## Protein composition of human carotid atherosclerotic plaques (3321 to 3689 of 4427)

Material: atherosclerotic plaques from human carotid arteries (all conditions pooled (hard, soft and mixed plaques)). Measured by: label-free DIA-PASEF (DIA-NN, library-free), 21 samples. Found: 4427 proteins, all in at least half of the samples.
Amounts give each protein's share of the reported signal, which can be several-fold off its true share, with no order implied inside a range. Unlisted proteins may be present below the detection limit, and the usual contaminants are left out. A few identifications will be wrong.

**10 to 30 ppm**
ABHD11
ACSL5
ACSS2
ACTL6A
ADA
ADGRG6
AGO1
AKAP13
ANK2/ANK3
ANO10
APIP
APOA5
ARFGEF2
ARFIP1
ARHGAP25
ARHGAP30
ARHGEF11
ARL2
ARRDC1
ATAD1
ATP5F1E/ATP5F1EP2
B2M
B3GALT6
BABAM2
BACC1
BCAS3
BCAT2
BCLAF1
BCS1L
BLOC1S1
BLOC1S3
BMP1
BPNT2
BTK
C12orf57
CAMK1
CAND2
CAPN5
CARD9
CASK
CBX1
CC2D1A
CCL14
CCNY
CD48
CD93
CD99
CDC42BPA
CDC42EP1
CDC73
CEACAM8
CETN2
CHAD
CHPF2
CHSY3
CLEC5A
CLPB
CNOT9
CNTN1
COBLL1
COG6
COMMD8
COMMD9
COMTD1
COPZ2
COX6B1
CPSF3
CR1
CRABP2
CREB1
CRTC3
CSNK2A2
CSTF2
CTBP2
CTDNEP1
CTDSP1
CYP2S1
CYP51A1
DAAM2
DARS2
DAZAP1
DBT
DDHD2
DDX46
DDX50
DFFA
DHX29
DHX36
DNAJC9
DNASE1L1
DOK2
DTYMK
DYNLT3
ECE1
ECI2
EDC4
EGFR
EIF1
EIF1AY/EIF1AX
ENPP2
ERBIN
EVI2B
EVL
FAF1
FAHD1
FAM107B
FAM162A
FAM3C
FBXO22
FGF2
FHL5
FKBP11
FLAD1
FNBP1
FNDC3A
FRMD8
FTO
FTSJ3
FUOM
GALE
GALK2
GALNS
GBF1
GDAP2
GDF10
GDF7
GEM
GET4
GFM1
GGCT
GLYR1
GMIP
GNPNAT1
GOLPH3
GP1BB
GPN1
GPR176
GREM2
GRIPAP1
GTF2I
GUCY1A1
HDHD3
HECTD3
HEPH
HERC4
HGH1
HMGA1
HSPA12A
HSPBP1
HYI
IDI1
IFT27
IGF1R
IGSF8
IK
IKBKG
INPP1
INPPL1
IQSEC1
ITPR2
ITPR3
JPH2
JUP
KCMF1
KDELR1
KDELR2
KEL
KIAA0930
KIF13A
KIF1B
KIRREL1
KLC4
LACTB2
LANCL2
LARP1
LCMT1
LEP
LPCAT1
LRCH1
LRRC32
LSS
LUC7L2
LUC7L3
LZTFL1
MAGT1
MAP2K4
MAPK9/MAPK10
MAPRE3
MBOAT7
MEGF6
MEMO1
METAP2
METTL26
MGST1
MIA3
MIEN1
MMAA
MMP8
MMS19
MPG
MPI
MPP7
MRPL12
MRTO4
MTM1
MTMR2
MX2
MYBBP1A
MYO5A
NAGA
NAT10
NCBP1
NDEL1
NDUFA12
NDUFB7
NDUFS7
NDUFS8
NECTIN2
NFKB2
NFU1
NLN
NRBP1
NT5DC1
NUDT3
NUDT4
NUP133
OGA
OLFML2B
OSGEP
OXCT1
PALS2
PCCA
PCYT1A
PCYT2
PDCL
PDCL3
PDHX
PDK1
PDS5A
PDXP
PGAM5
PHYHD1
PIR
PLAA
PLAT
PLSCR1
PLVAP
PMPCA
PMPCB
POFUT1
POLR2E
PPIG
PPIL3
PPOX
PPP3R1
PRKAG2
PRPF31
PRPF40A
PRPF6
PRUNE1
PRUNE2
PSMG1
PSMG3
PTK2B
PTPN9
PTRH2
PTRHD1
PXK
RAB11FIP5
RAB33B
RAB6B
RABGAP1
RABGEF1
RABGGTB
RAD21
RANBP6
RASAL3
RBBP4
RBBP9
RBSN
RCC1
RELCH
RETN
RGS19
RHCE
RHOT2
RING1
RIPK1
RNPS1
RPS6KA1
SART1
SBF1
SCIN
SCLY
SCRN3
SCYL2
SDC2
SDF4
SDK1
SELENOH
SERINC1
SF3B4
SGTA
SGTB
SHC1
SHMT1
SLC25A22
SLC30A1
SLC4A7
SLC9A6
SMAD2
SMAD3/SMAD2
SMARCC2
SMARCE1
SMCHD1
SNX27
SOAT1
SON
SPTLC1
SRGAP2
SRSF5
STAG2/STAG1
STAT5B
STX3
SUMF2
SWAP70
SYDE1
SYNE2
TARDBP
TBC1D17
TBC1D2
TBL1XR1
TCP11L1
TGFBRAP1
THBD
THRAP3
THTPA
TIMM13
TMED1
TMEM214
TNFRSF6B
TNIP2
TOR1B
TPD52
TPRKB
TRAF1
TRAPPC5
TREM2
TRIP12
TUBGCP3
UBA5
UBQLN2
UBTF
UBXN1
UBXN4
UEVLD
UPF2
VAMP5
VCPIP1
VPS28
VPS33B
VPS37A
WDFY3
WDR45B
WWC3
XRN2
YIPF6
ZFYVE21
ZW10